## BTK (Bruton tyrosine kinase) in Sus scrofa

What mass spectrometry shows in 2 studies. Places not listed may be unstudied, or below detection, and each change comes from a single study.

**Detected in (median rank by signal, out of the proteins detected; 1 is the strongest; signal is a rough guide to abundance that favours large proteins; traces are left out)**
• lung; no. 3400 of 6100 (1 study)
• longissimus dorsi muscle; no. 3400 of 5100 (1 study)

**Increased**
• 6 months vs 0 months old, large-body Lijiang pigs, in longissimus dorsi muscle of large-body Lijiang pigs: 4.3x (n=3)
• 6 months vs 0 months old, small-body Lijiang pigs, in longissimus dorsi muscle of small-body Lijiang pigs: 1.9x (n=3)